**Schizosaccharomyces pombe mpp10 (U3 small nucleolar ribonucleoprotein protein mpp10)**

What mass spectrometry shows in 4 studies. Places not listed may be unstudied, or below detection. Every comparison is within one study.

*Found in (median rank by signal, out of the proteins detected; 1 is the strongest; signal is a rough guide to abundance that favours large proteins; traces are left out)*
* cultured cells	no. 1400 of 3000 (2 studies, 1300 to 1500)

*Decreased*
* phosphate-free medium for 4 h vs before starvation [Schizosaccharomyces pombe whole-cell lysates]: 1.4x
* phosphate-free medium for 8 h vs before starvation [Schizosaccharomyces pombe whole-cell lysates]: 1.8x
* phosphate-free medium for 12 h vs before starvation [Schizosaccharomyces pombe whole-cell lysates]: 1.8x
* phosphate-free medium for 24 h vs before starvation [Schizosaccharomyces pombe whole-cell lysates]: 1.9x
* phosphate starvation for 12 h vs phosphate-replete medium [culture medium of Schizosaccharomyces pombe cells grown in defined synthetic medium for 12 h]: 2.2x (n=3)